**I79_016639 – Nucleobindin-1, Cricetulus griseus [G3HZX6]**

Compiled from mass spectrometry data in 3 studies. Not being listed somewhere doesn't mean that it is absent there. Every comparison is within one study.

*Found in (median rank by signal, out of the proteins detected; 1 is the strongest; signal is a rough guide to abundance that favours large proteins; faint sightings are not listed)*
• CHO-K1GS cells	rank 3000 of 4700 (1 study)
• CHO-K1 cells	rank 3200 of 5500 (1 study)

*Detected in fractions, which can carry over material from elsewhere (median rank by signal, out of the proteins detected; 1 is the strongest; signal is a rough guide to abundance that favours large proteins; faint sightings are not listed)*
• CHO cells, culture medium	rank 120 of 1400 (1 study)

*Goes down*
• non-antibody-producing CHO-K1GS cells grown in shake-flask culture; stationary phase (168 h) vs exponential growth phase (96 h): 2.5-fold (n=4)